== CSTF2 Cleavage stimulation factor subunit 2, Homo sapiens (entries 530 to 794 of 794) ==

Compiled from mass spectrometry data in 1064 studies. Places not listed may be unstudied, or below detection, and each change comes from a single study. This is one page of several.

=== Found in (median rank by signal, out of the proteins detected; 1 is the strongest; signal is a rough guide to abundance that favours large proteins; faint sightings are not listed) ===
SaOS-2 cells [no. 3000 of 7000 (1 study)]
THP-1 macrophages (Homo sapiens with Vaccinia virus) [no. 3000 of 7200 (1 study)]
PEER cells [no. 2100 of 3400 (1 study)]
MOLT-16 cells [no. 2100 of 3400 (1 study)]
P12-ICHIKAWA cells [no. 2100 of 3300 (1 study)]
intestinal epithelial cell monolayers [no. 2600 of 5500 (1 study)]
SK-N-BE(2)-C cells [no. 2500 of 4700 (1 study)]
A549 cells (Homo sapiens with Simian adenovirus Y25 with Severe acute respiratory syndrome coronavirus 2) [no. 2900 of 6400 (1 study)]
BT-20 cells [no. 2800 of 6000 (2 studies, 2400 to 3200)]
TT cells [no. 3300 of 8100 (1 study)]
KM12 cells [no. 3000 of 6700 (1 study)]
451Lu cells [no. 2300 of 4000 (1 study)]
mature monocyte-derived dendritic cells [no. 2300 of 3800 (1 study)]
cartilage chondrocytes [no. 2000 of 3100 (1 study)]
exocrine pancreas parenchyma [no. 2800 of 5900 (1 study)]
right atrium [no. 2700 of 5200 (2 studies, 2500 to 2900)]
ES-2 cells [no. 2600 of 4800 (1 study)]
KURAMOCHI cells [no. 2600 of 5100 (1 study)]
pancreatic stroma [no. 2700 of 5300 (1 study)]
H226 cells [no. 2100 of 3100 (1 study)]
SK-HEP-1 cells [no. 2300 of 3600 (1 study)]
glioblastoma stem cells [no. 2200 of 3400 (1 study)]
OE19 cells [no. 2200 of 3200 (1 study)]
pancreatic tumor epithelium [no. 2100 of 3200 (1 study)]
internal thoracic artery endothelial cells [no. 2100 of 3000 (1 study)]
Capan-2 cells [no. 2300 of 3700 (2 studies, 1500 to 3100)]
hepatocytes [no. 2600 of 4800 (4 studies, 1800 to 3100)]
Tig120 fibroblasts [no. 2200 of 3500 (1 study)]
Huh7 cells (Homo sapiens with SARS coronavirus) [no. 3100 of 6500 (1 study)]
ARPE-19 cells [no. 3100 of 6600 (2 studies, 2300 to 3900)]
HepAD38 cells [no. 2600 of 4400 (1 study)]
fibroblasts (Homo sapiens with human cytomegalovirus) [no. 3100 of 6600 (1 study)]
colon mucosa [no. 2500 of 4200 (3 studies, 1800 to 2500)]
bronchial epithelial cells [no. 2900 of 5500 (1 study)]
ACHN cells [no. 2300 of 3400 (1 study)]
HPAC cells [no. 2500 of 4300 (2 studies, 1500 to 3500)]
HPNE cells [no. 2700 of 4900 (1 study)]
glioma stem cells [no. 3600 of 8500 (2 studies, 3300 to 3900)]
Hep3B2.1-7 cells [no. 3200 of 6600 (1 study)]
ML-2 cells [no. 3000 of 5800 (1 study)]
pericytes [no. 3200 of 6500 (1 study)]
white matter [no. 3300 of 6900 (1 study)]
pheochromocytoma cells [no. 2400 of 3600 (1 study)]
C3A cells [no. 2300 of 3400 (1 study)]
RC-K8 cells [no. 3500 of 7800 (1 study)]
mesangial cells [no. 3300 of 6800 (1 study)]
MUTZ-3 cells [no. 2600 of 4200 (1 study)]
microglia [no. 3400 of 7200 (1 study)]
HFFF2 cells [no. 3300 of 6700 (1 study)]
bronchial epithelial cells (Homo sapiens with Severe acute respiratory syndrome coronavirus 2) [no. 3000 of 5400 (1 study)]
lung microvascular endothelial cells [no. 2700 of 4600 (1 study)]
iPSC-derived retinal pigment epithelium [no. 3500 of 7600 (1 study)]
urinary bladder [no. 2800 of 4600 (1 study)]
hippocampal graft (Homo sapiens with Mus musculus) [no. 3600 of 7600 (1 study)]
patient-derived tumoroids [no. 3300 of 6600 (1 study)]
Huh7 cells (Homo sapiens with MERS coronavirus) [no. 3400 of 6900 (1 study)]
ovarian clear cell carcinoma cells [no. 3200 of 6100 (1 study)]
A673 cells [no. 3200 of 5900 (2 studies)]
nasal mucosa [no. 2700 of 4000 (1 study)]
fibroblasts (Homo sapiens with Murine respirovirus) [no. 3600 of 7300 (1 study)]
thoracic aorta [no. 3500 of 6800 (1 study)]
hippocampus [no. 2900 of 4800 (1 study)]
bronchial epithelial cells (Homo sapiens with Severe acute respiratory syndrome-related coronavirus) [no. 3100 of 5400 (1 study)]
left ventricle [no. 3300 of 6100 (2 studies, 2500 to 4200)]
colorectal cancer organoids [no. 3400 of 6300 (2 studies)]
aortic smooth muscle cells [no. 3100 of 5300 (1 study)]
Panc 10.05 cells [no. 3200 of 5500 (1 study)]
cerebellum [no. 2700 of 3900 (1 study)]
dental pulp stem cells [no. 2800 of 4400 (1 study)]
MEL202 R625G-DEG cells [no. 3800 of 7900 (1 study)]
iPSC-derived astrocytes (Homo sapiens with JC polyomavirus) [no. 3800 of 7600 (1 study)]
cervical squamous cell carcinoma cells [no. 3500 of 6300 (1 study)]
cultured breast cell line [no. 3700 of 6900 (1 study)]
MDA-MB-231-LM2 cells [no. 3300 of 5600 (1 study)]
oral squamous cell carcinoma [no. 3000 of 4600 (1 study)]
cortical organoids [no. 3200 of 4900 (3 studies, 1600 to 3200)]
skin organoid epidermis [no. 3800 of 7100 (1 study)]
proximal tubular epithelial cells [no. 3600 of 6400 (1 study)]
H4 cells [no. 3300 of 5100 (1 study)]
fibroblasts (Homo sapiens with Human betaherpesvirus 5) [no. 3900 of 6900 (1 study)]
pleura [no. 3500 of 5500 (1 study)]
high-grade glioma [no. 3200 of 4600 (1 study)]
mammary xenograft tumor (Homo sapiens with Mus musculus) [no. 4300 of 8100 (1 study)]
cancer-associated fibroblasts [no. 4000 of 6700 (2 studies, 3200 to 4800)]
organotypic epidermis [no. 4100 of 6700 (1 study)]
metastatic pancreatic ductal adenocarcinoma tumor [no. 4100 of 7000 (1 study)]
IMR-90 cells [no. 4300 of 7500 (1 study)]
BT-549 cells [no. 4200 of 7000 (3 studies, 1400 to 4500)]
SW1990 cells [no. 4200 of 7000 (1 study)]
differentiated neural progenitor cells [no. 3900 of 5900 (1 study)]
luminal progenitor cells [no. 3900 of 5800 (1 study)]
renal proximal tubular epithelial cells [no. 4500 of 7500 (1 study)]
kidney tubular epithelial cells [no. 5100 of 9200 (1 study)]
trophectoderm-like cells [no. 5000 of 8600 (1 study)]
renal proximal tubular epithelial cells (Homo sapiens with BK polyomavirus) [no. 4700 of 7500 (1 study)]
synovial membrane [no. 4600 of 7000 (1 study)]
urothelial cells [no. 4800 of 7500 (1 study)]
urothelial cells (Homo sapiens with BK polyomavirus) [no. 4900 of 7500 (1 study)]
giant cell tumor of bone cells [no. 4800 of 7000 (1 study)]

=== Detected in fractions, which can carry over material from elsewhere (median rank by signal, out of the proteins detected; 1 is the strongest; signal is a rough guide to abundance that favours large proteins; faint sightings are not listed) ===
HEK293F cells, nucleus [no. 95 of 5100 (1 study)]
HEK293T cells, gel filtration complex fractions [no. 180 of 1500 (1 study)]
MDA-MB-231 cells, nucleus [no. 370 of 4600 (1 study)]
HEK293 cells, chromatin [no. 380 of 4500 (1 study)]
HEK293 cells, nucleoplasm [no. 360 of 3700 (2 studies, 340 to 380)]
foreskin fibroblasts, nucleus [no. 440 of 4500 (1 study)]
NCI-H2081 cells, culture medium [no. 260 of 1400 (1 study)]
HCC4018 cells, culture medium [no. 280 of 1500 (1 study)]
KBM-7 cells, chromatin [no. 430 of 3200 (1 study)]
REH cells, nucleus [no. 290 of 1400 (1 study)]
U2OS cells, nucleus [no. 390 of 2300 (2 studies, 370 to 400)]
HAP1 cells, nucleus [no. 400 of 2400 (1 study)]
U2OS cells, chromatin [no. 490 of 3600 (2 studies, 380 to 600)]
KU812 cells, RNA-binding proteome [no. 310 of 1400 (1 study)]
HEK293T cells, SEC61b-positive ER membrane vesicles [no. 340 of 1700 (1 study)]
P493-6 cells, membranes [no. 500 of 2700 (1 study)]
A549 cells, nucleus [no. 390 of 1500 (1 study)]
HEK293F cells, cytoplasm [no. 800 of 5700 (1 study)]
SU-DHL-5 cells, chromatin [no. 640 of 3400 (1 study)]
HEK293 cells, culture medium [no. 570 of 2500 (1 study)]
HCT116 cells, nucleus [no. 640 of 3100 (4 studies, 340 to 1300)]
HEK293T cells, microsomes [no. 860 of 5600 (1 study)]
Jurkat cells, nucleus [no. 510 of 1900 (1 study)]
naive pluripotent stem cells, chromatin [no. 950 of 5600 (1 study)]
pancreatic cancer cell lines, nucleus [no. 680 of 2800 (1 study)]
BLaER1 cells, chromatin [no. 890 of 4800 (1 study)]
U2OS cells, microtubule-enriched residue [no. 720 of 2800 (1 study)]
LS1034 cells, culture medium [no. 1200 of 5700 (1 study)]
HEK293 cells, Sarkosyl-soluble fraction [no. 940 of 3300 (1 study)]
glioblastoma cells, mitochondria-associated membranes [no. 1600 of 7500 (1 study)]
RPE1 cells, chromatin [no. 1300 of 4600 (1 study)]
engineered vascular tissue, soluble extract [no. 2400 of 8100 (1 study)]

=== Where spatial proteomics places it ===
nucleus [U2OS cells, NCI-H1568 cells, NCI-H1975 cells, NCI-H2009 cells, NCI-H727 cells, Flp-In 293 cells, liver, HEK293 cells, SGBS adipocytes, SGBS preadipocytes, iNeurons, CFBE41o- cells]

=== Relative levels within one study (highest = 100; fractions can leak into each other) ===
HT-29 cells 100, induced pluripotent stem cells 57, RKO cells 57
U-937 cells 100, SIG-M5 cells 86, MOLM-13 cells 77, MM6 cells 76, down to ML-2 cells 41
A375 cells 100, RPMI-7951 cells 88, G-361 cells 78, SK-MEL-1 cells 58, down to SK-MEL-3 cells 46
KYSE-270 cells 100, SU.86.86 cells 83, COR-L24 cells 62, TT cells 44
embryonic stem cells 100, 2102Ep cells 75, foreskin fibroblasts 42
HEK293T cells 100, U2OS cells 93, HCT116 cells 70, RPE1 cells 54
HLE cells 100, PH5CH hepatocytes 89, SNU-387 cells 79, SNU-182 cells 57, down to PLC/PRF/5 cells 24
NCI-H2030 cells 100, SK-MEL-147 cells 64, NCI-H1975 cells 59, A431 cells 59, down to BLM cells 32
AsPC-1 cells 100, MIA PaCa-2 cells 80, PANC-1 cells 68, Panc 10.05 cells 43, down to SW1990 cells 23
PH5CH-LTm cells 100, PH5CM-LTb1 cells 100, HLE cells 95, PH5CH cells 84, down to PLC/PRF/5 cells 23
GIN8 cells 100, GIN31 cells 54, GIN28 cells 48, astrocytes 48
JHOC-5 cells 100, NIH:OVCAR-3 cells 97, IGROV1 cells 71, OVSAHO cells 64, down to ES-2 cells 38
MCF-12F cells mitochondria 100, MDA-MB-231 cells mitochondria 17, T47D cells mitochondria 3
K562 cells 100, MOLM-16 cells 54, NOMO-1 cells 40

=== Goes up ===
human A1847 ovarian cancer cells; dBET6-resistant vs parental: 1.7x (n=4)
human A1847 ovarian cancer cells; thalidomide-degrader-resistant vs parental: 1.5x (n=4)
human A375 melanoma cells; gemcitabine (20 nM, 24 h) vs untreated: 2.3x (n=3)
primary human brain astrocytes cultured from healthy cortical tissue; SARS-CoV-2 infection vs mock: 1.3x (n=3)
chromatin fraction of human BLaER1 cells; 24 h after induction vs uninduced, both DMSO vehicle: 1.9x (n=3)
brain microvessels isolated from post-mortem human cortex; development group (neonates and infants) vs children and adults: 2.2x (n=10)
colon tissue from colorectal cancer patients; colorectal cancer tumor vs adjacent normal tissue: 1.7x (n=45)
adipocytes differentiated in culture from stromal vascular fraction cells of human subcutaneous adipose tissue; rosiglitazone vs solvent control: 1.7x (n=7)
urea-soluble insoluble fraction of human HEK293 cells transfected with huntingtin exon 1 constructs; Httex1 72Q vs Httex1 16Q: 3.1x (n=3)
human HEK293 cells; MRPS31 knockout vs wild type: 1.7x (n=4)
human HEK293T cells; cPDS vs untreated: 1.6x (n=5)
human HT-29 colorectal adenocarcinoma cells; 25 µM mitragynine (24 h) vs DMSO vehicle: 2.5x (n=5)
human HT-29 colorectal adenocarcinoma cells; 50 µM mitragynine (24 h) vs DMSO vehicle: 2.3x (n=5)
human induced pluripotent stem cells 201B7 vs human dermal fibroblasts HDF1388 in culture; iPSC 201B7 vs parental dermal fibroblasts: 2.1x (n=3)
small extracellular vesicles from the supernatant of human iPSC-derived astrocytes; JC polyomavirus infection (day 21) vs mock infection: 2.6x (n=4)
small extracellular vesicles from the supernatant of human iPSC-derived astrocytes; JC polyomavirus infection (day 28) vs mock infection: 2x (n=4)
human Ff-I01 iPSCs differentiated into hepatocyte-like cells in 2D culture; day 7 of differentiation vs day 0 iPSCs: 1.3x (n=3)
liver tissue from patients with hepatocellular carcinoma; hepatocellular carcinoma tumor vs adjacent non-tumor tissue: 2.1x (n=124)
human MD55A3 melanoma cells; IFNγ (250 U/ml, 48 h) vs untreated: 2.8x (n=2)
human MDA-MB-231 breast cancer cells vs human MCF-10A breast epithelial cells; MDA-MB-231 triple-negative breast cancer cells vs non-tumorigenic MCF-10A cells: 1.8x (n=9)
human MHH-ES-1 Ewing sarcoma cells with doxycycline-inducible EWSR1-FLI1 shRNA; doxycycline-induced EWSR1-FLI1 knockdown vs untreated: 1.6x (n=3)
human induced pluripotent stem cell-derived retinal pigment epithelium monolayers; 48 h after enzymatic dissociation vs undissociated monolayer: 1.4x (n=3)
in vitro differentiated human SGBS adipocytes; 10 µM TBBPS vs DMSO (8 days): 1.6x (n=4)
in vitro differentiated human SGBS adipocytes; 10 µM TCBPS vs DMSO (8 days): 2.1x (n=4)
human WERI-RB1 retinoblastoma cells; etoposide-resistant WERI-ETOR vs parental WERI-RB1: 1.5x (n=5)

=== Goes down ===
human 22Rv1 prostate cancer cells vs human RWPE-1 benign prostate epithelial cells; 22Rv1 prostate cancer cells vs benign RWPE-1 cells, both in MEM: 1.7x (n=3)
human ASC/TERT1 adipose-derived mesenchymal stem cells carrying an empty vector; osteogenic induction for 14 days vs growth medium (day 0), mock control cells: 1.6x (n=3)
10-week cortical organoids differentiated from human induced pluripotent stem cells vs human induced pluripotent stem cells (UCLiOO017-A-1 line); cortical organoids (IDMA medium) vs undifferentiated iPSCs: 2.7x (n=3)
10-week cortical organoids differentiated from human induced pluripotent stem cells vs human induced pluripotent stem cells (UCLiOO017-A-1 line); cortical organoids (BrainPhys medium) vs undifferentiated iPSCs: 5.6x (n=3)
normal human dermal fibroblasts cultured in vitro; conversion into adipocyte-like cells vs non-converted fibroblasts: 2.7x (n=6)
human neocortex-derived neuroepithelial stem cell cultures; 60 days of differentiation vs undifferentiated stem cells: 2.4x (n=3)
human neocortex-derived neuroepithelial stem cell cultures; 90 days of differentiation vs undifferentiated stem cells: 1.8x (n=3)
human neocortex-derived neuroepithelial stem cell cultures; 120 days of differentiation vs undifferentiated stem cells: 2.2x (n=2)
human HEK293T cells; NDUFB10 knockout vs wild type: 2.3x (n=3)
human HEK293T cells; MG132 vs DMSO in cysteine-free medium: 1.7x (n=4)
human hTERT RPE-1 retinal pigment epithelial cells; ionizing radiation-induced senescence vs proliferating cells: 1.9x (n=4)
human hiPSC-derived Ngn2-induced neurons vs human hiPSCs; Ngn2-induced neurons (18 days) vs hiPSCs: 2.5x (n=2)
human iPSC-derived NGN2-induced glial-free excitatory neurons (igNeurons) differentiated from iPSCs; day 40 neurons vs undifferentiated iPSCs: 3.3x (n=3)
human iPSC-derived cells carrying doxycycline-inducible NGN2, cultured feeder-free; day 7 of neuronal induction vs undifferentiated iPSCs: 2.2x (n=3)
human iPSC-derived cells carrying doxycycline-inducible NGN2, cultured feeder-free; day 14 of neuronal induction vs undifferentiated iPSCs: 3.1x (n=3)
human KOLF2.1J iPSCs differentiated into neurons in culture; day 7 of neuronal differentiation vs undifferentiated iPSCs: 1.5x (n=5)
human jejunal enteroids derived from adult stem cells; apical-out suspension culture vs Matrigel culture, both in differentiation medium for 6 days: 2.5x (n=4)
human K029A melanoma cells; pitavastatin (24 h) vs DMSO, in BRAF-inhibitor resistant cells: 1.3x (n=3)
human LUHMES cells differentiated towards neurons in culture; day 15 of differentiation vs day 0, wild type: 1.8x (n=3)
human MDA-MB-231 breast cancer cells; palbociclib (7 days) vs DMSO, in serum-containing medium: 1.7x (n=2)
human MDA-MB-231 breast cancer cells; palbociclib (7 days) vs DMSO, serum-free medium for the last 24 h: 1.6x (n=3)
chromatin-enriched fraction of human H9 naive pluripotent stem cells; DNMT3L knockout vs wild type: 1.5x (n=3)
human OV231 ovarian cancer cells; wheldone (1 µM, 24 h) vs DMSO: 1.6x (n=3)
human PC3 prostate cancer cells vs human RWPE-1 benign prostate epithelial cells; PC3 prostate cancer cells vs benign RWPE-1 cells, both in MEM: 2x (n=3)
single human PC3 prostate cancer cells; cisplatin-induced drug-resistant cells vs parental: 1.8x (n=72)
human ReNcell neural stem cells differentiated into neurons; day 18 vs day 0 of neuronal induction, 2D culture: 1.5x (n=2)
human ReNcell neural stem cells differentiated into neurons; day 18 vs day 0 of neuronal induction, 3D culture: 1.5x (n=2)
XRNAX interphase extracts from KSHV-infected human TREx-BCBL1-RTA cells; lytic reactivation vs latent, both UV-crosslinked: 25x (n=2)
human WI-38 fibroblast cells; aging vs control: 1.8x

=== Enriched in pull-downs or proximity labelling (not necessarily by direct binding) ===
streptavidin pull-downs of biotinylated proteins from human AD-293 cells transiently expressing BirA* fusions, grown with biotin; BirA*-TLK2 pull-down vs BirA* alone: 2.2x (n=9)
streptavidin pull-downs of biotinylated proteins from human cells expressing TurboID constructs; TurboID-KCNK3 pull-down vs YFP or empty-vector control: quantified only in TurboID-KCNK3 (n=4)
streptavidin pull-downs of biotinylated proteins from fixed human cultured cells; XIST RNA FISH+ labeling vs control: quantified only in XIST FISH+ (n=3)
streptavidin BioID pull-downs from human HEK293 T-REx Flp-In cells; BirA*-FTO pull-down vs NLS-BirA*: 2x (n=4)
streptavidin BioID pull-downs from human HEK293 T-REx Flp-In cells; METTL3-BirA* (C-terminal) pull-down vs NLS-BirA*: 2.9x (n=4)
streptavidin BioID pull-downs from human HEK293 T-REx Flp-In cells; BirA*-METTL3 (N-terminal) pull-down vs NLS-BirA*: 2.4x (n=4)
streptavidin pull-downs of biotinylated proteins from human HAP1 cells; TurboID-PARP7 pull-down vs parental cells without TurboID: quantified only in TurboID-PARP7 (n=3)
streptavidin pull-downs from human HCT116 cells; RPN11-tag pull-down vs untagged wild-type control, both crosslinked: 3.9x (n=2)
streptavidin pull-downs from human HEK293 cells; BirA*Flag-tLT330 pull-down vs BirA*Flag alone: 11x (n=3)
pull-downs from the cytoplasmic fraction of DSP-crosslinked human HEK293-F cells; anti-CCT3 IP vs mock IgG IP, cytoplasmic fraction: quantified only in cytoplasm CCT3 (n=4)
streptavidin pull-downs from human HEK293T cells transiently expressing BirA* fusion proteins; HDAC1-BirA* pull-down vs BirA*-NLS: 2.8x (n=3)
streptavidin pull-downs from human HEK293T cells expressing TurboID, treated with biotin; TurboID-FOXQ1 pull-down vs TurboID alone: 2.9x (n=4)
streptavidin pull-downs of biotinylated proteins from human HEK293T cells expressing miniTurbo fusions; ZNF746 miniTurbo pull-down (DMSO) vs NLS-miniTurbo control: 2.2x (n=3)
BioID2 streptavidin pull-downs from human HEK293T cells; BioID2-LRRK2 pull-down vs BioID2 tag alone: 4.3x (n=9)
anti-FLAG pull-downs from human HEK293T cells; NUDT5-3xFlag pull-down vs untagged control pull-down: 3.3x (n=3, technical repeats)
anti-FLAG pull-downs from human HEK293T cells; NUDT5 Y74F-3xFlag pull-down vs untagged control pull-down: 2.9x (n=3, technical repeats)
eRIC RNA-binding protein captures from nuclear fractions of human HuH7 cells; UV crosslinked vs no UV: 4.2x (n=3)
eRIC RNA-binding protein captures from nuclear fractions of human HuH7 cells; UV crosslinked vs no UV, both after 100 uM arsenite for 1 h: 3.8x (n=3)
RNA affinity purifications with NEAT1 5' probes from nuclei of human MCF7 cells vs RNA affinity purifications with control LINC00698 probes from nuclei of human MCF7 cells; NEAT1 probe pull-down vs control LINC00698 probe pull-down, untreated cells: 4.8x (n=3)
RNA affinity purifications with NEAT1 5' probes from nuclei of human MCF7 cells vs RNA affinity purifications with control LINC00698 probes from nuclei of human MCF7 cells; NEAT1 probe pull-down vs control LINC00698 probe pull-down, Nutlin-3a-treated cells: 5.7x (n=3)
RNA affinity purifications with NEAT1 5' probes from nuclei of human MCF7 cells vs RNA affinity purifications with control LINC00698 probes from nuclei of human MCF7 cells; NEAT1 probe pull-down vs control LINC00698 probe pull-down, hydroxyurea-treated cells: 5.5x (n=3)
anti-Flag BAR pull-downs from human MCF7-Tet-Off cells with inducible ERα-Flag; ERα-Flag BAR without doxycycline vs with doxycycline (ERα-Flag silenced): 4.2x (n=3)
anti-FLAG pull-downs from human MDA-MB-231 cells; Flag-UBL3 pull-down vs Flag empty vector: 6.9x (n=3)
anti-FLAG pull-downs from human MDA-MB-231 cells; Flag-UBL3 pull-down vs Flag-UBL3 C113/114A mutant pull-down: 4.8x (n=3)
streptavidin pull-downs of biotinylated proteins from human MRC-5/hTERT lung fibroblasts expressing TurboID fusions; IFNAR2-TurboID vs Lyn11-GFP-TurboID, no IFN-α2: quantified only in IFNAR2 0 min (n=3)
anti-IgG, anti-CXXC1 and anti-SETD1 immunoprecipitations from human multiple myeloma cells; CXXC1 pull-down vs IgG control: 25x (n=4)
RIME pull-downs from human OCI-Ly7 lymphoma cells; anti-PCGF6 pull-down vs rabbit IgG, DMSO-treated cells: 5.1x (n=4)
anti-HA pull-downs of the chromatin fraction from human U2OS SPT6-AID cells; HA-RPB3 pull-down vs untagged control pull-down: 3.9x (n=3)
streptavidin pull-downs from human U2OS cells expressing myc-BirA* constructs; myc-BirA*-TLE3 proximity labelling vs myc-BirA* alone: 2.5x (n=2)
immunoprecipitates from human U2OS cells; anti-SUMO2/3 IP vs control IgG IP, in wild-type cells: quantified only in WT SUMO2/3 IP (n=3)
streptavidin pull-downs from human embryonic stem cell-derived ventricular cardiomyocytes; ZNF436-TurboID pull-down vs GFP control pull-down, both with biotin: 2.4x (n=2)

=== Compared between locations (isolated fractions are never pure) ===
Homo sapiens; embryonal carcinoma cells vs foreskin fibroblasts: 1.9x higher (n=3)
Homo sapiens; cancer-associated fibroblasts vs cancer cell lines: 1.9x lower (n=3)
Homo sapiens CD4+ T cells; nucleus vs cytosol, resting cells: 3.8x higher (n=3)
cortical brain tissue of healthy adult humans; isolated cerebral vessels vs bulk cortical tissue: 2.1x higher (n=4)
Homo sapiens cultured cells; nucleus vs cytoplasm in mock-infected cells: 8.4x higher (n=4)
Homo sapiens; embryonic stem cells vs foreskin fibroblasts: 2.4x higher (n=3)
Homo sapiens; foreskin fibroblasts vs HS980 embryonic stem cells: 1.4x lower (n=3)
Homo sapiens foreskin fibroblasts; nuclear vs cytoplasmic fraction, mock-infected: 22x higher (n=3)
Homo sapiens HEK293F cells; nuclear fraction vs cytoplasmic fraction: 10x higher (n=4)
human HEK293T cells expressing cleavable epitope-tagged REEP5; microsomes vs cell lysate: 1.4x lower (n=3)
human HEK293T cells expressing cleavable epitope-tagged SEC61b; microsomes vs cell lysate: 1.6x higher (n=3)
Homo sapiens; HepG2 cells vs PH5CH hepatocytes: 2.5x lower (n=3)
Homo sapiens; HT-29 cells vs iPSCs: 1.8x higher (n=3)
Homo sapiens iPSC-derived cortical neurons; neurites vs somata, wild-type ZNF804A: 2.4x lower (n=5)
extracellular vesicles from conditioned medium of human Jurkat cells; 100,000 g pellet vs 10,000 g pellet: 2.6x lower (n=3)
Homo sapiens; KURAMOCHI vs OVSAHO cells: 1.6x lower (n=6)
Homo sapiens; KURAMOCHI vs NIHOVCAR3 cells: 2.4x lower (n=6)
Homo sapiens; fibroblast-like synoviocytes vs mesenchymal stromal cells: 1.5x lower (n=5)

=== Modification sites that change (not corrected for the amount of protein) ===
K189 ubiquitination (diGly remnant on lysine) (P33240): human SH-SY5Y cells; CCNF knockout vs wild type: 1.6x lower (n=4)
S113 phosphorylation (P33240): human PANC-1 pancreatic carcinoma cells; vvDD-IL2 vaccinia virus infection vs mock: 1.9x higher (n=4)
S310 phosphorylation (P33240): human DLD-1 cells; 10% serum (10 min) vs untreated: 5.8x higher (n=4)
S310 phosphorylation (P33240): human OVCAR5 ovarian cancer cells; cisplatin for 24 h vs untreated, V5 control cells: 3.1x lower (n=4)
S310 phosphorylation (P33240): human OVCAR5 ovarian cancer cells; cisplatin for 24 h vs untreated, V5-CT45 cells: 3.3x lower (n=4)
S524 phosphorylation (P33240): human A549-ACE2 cells; SARS-CoV-2 infection (24 h) vs mock: 1.8x lower (n=3)
S524 phosphorylation (P33240): human NCI-H358 lung cancer cells; MRTX1257 (24 h) vs DMSO: 1.3x higher (n=4)
S524 phosphorylation (P33240): CMAS knockout THP-1 macrophages stimulated with LPS; lipid-tethered Siglec-9 glycopolypeptide vs vehicle, both with LPS for 5 min: 1.3x lower (n=3)
S524 phosphorylation (P33240): human U251 glioblastoma cells; 10 µM ALGERNON (72 h) vs untreated: 1.9x lower (n=4)
T317 phosphorylation (P33240): human DLD-1 cells; 10% serum (10 min) vs untreated: 4.8x higher (n=4)
T317 phosphorylation (P33240): human retinal pigment epithelial cells; USP7 inhibitor (2 h) vs untreated: 1.4x higher (n=3)
T317 phosphorylation (P33240): human retinal pigment epithelial cells; USP7 inhibitor (4 h) vs untreated: 1.5x higher (n=2)
T317 phosphorylation (P33240): human retinal pigment epithelial cells; okadaic acid vs untreated: 2.2x higher (n=3)
Y115 phosphorylation (P33240): human ML-1 cells; 10% serum (10 min) vs untreated: 36x lower (n=4)
Y115 phosphotyrosine (P33240): human TMD8 lymphoma cells expressing BTK; pirtobrutinib vs DMSO in wild-type BTK cells: 2.2x lower (n=2)
Y115 phosphotyrosine (P33240): human TMD8 lymphoma cells expressing BTK; pirtobrutinib vs DMSO in BTK L528W cells: 2.7x lower (n=3)